Fragile X mental retardation 1 (FMR1) in Chlorocebus sabaeus

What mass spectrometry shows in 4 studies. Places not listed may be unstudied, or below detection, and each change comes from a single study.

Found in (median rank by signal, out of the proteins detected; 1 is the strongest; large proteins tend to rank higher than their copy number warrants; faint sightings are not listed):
* Vero E6 cells (Chlorocebus sabaeus with Severe acute respiratory syndrome coronavirus 2) — no. 1900 of 4400 (3 studies, 1000 to 3000)
* COS-7 cells — no. 2600 of 7900 (1 study)
* Vero E6 cells — no. 2400 of 5100 (2 studies, 1500 to 3200)